**scel (sciellin isoform X6) in Xenopus tropicalis**

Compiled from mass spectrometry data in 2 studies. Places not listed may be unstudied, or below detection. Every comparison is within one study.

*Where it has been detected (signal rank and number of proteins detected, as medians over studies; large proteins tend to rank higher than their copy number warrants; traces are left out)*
• stratum corneum [#95 of 290 (1 study)]
• toe tip with claw [#290 of 2100 (1 study)]
• toe tip [#540 of 2300 (1 study)]
• back skin [#1100 of 2100 (1 study)]

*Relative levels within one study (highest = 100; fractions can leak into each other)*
• toe tip with claw 100, toe tip 33, back skin 2

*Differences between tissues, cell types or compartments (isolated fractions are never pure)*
• clawed inner toe tips vs back skin [Xenopus tropicalis]: 27-fold higher (n=3)